Rattus norvegicus Syntaxin 11 (Stx11) [A0A0G2K516]

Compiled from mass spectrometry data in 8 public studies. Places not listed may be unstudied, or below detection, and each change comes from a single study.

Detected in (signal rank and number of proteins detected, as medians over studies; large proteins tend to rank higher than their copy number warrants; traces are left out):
  blood [#250 of 1400 (1 study)]
  glomerulus [#2900 of 6200 (1 study)]
  atrial cardiomyocytes [#2700 of 4400 (1 study)]
  cardiomyocytes [#2600 of 4000 (1 study)]
  kidney [#3000 of 5100 (1 study)]
  lung [#3700 of 7600 (2 studies, 2400 to 5000)]
  bone marrow mesenchymal stromal cells [#3800 of 7300 (1 study)]

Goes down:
  membrane-enriched fraction of rat L6 myoblast cell line differentiated into myotubes | 7-day myotubes vs undifferentiated myoblasts | 1.4-fold (n=3)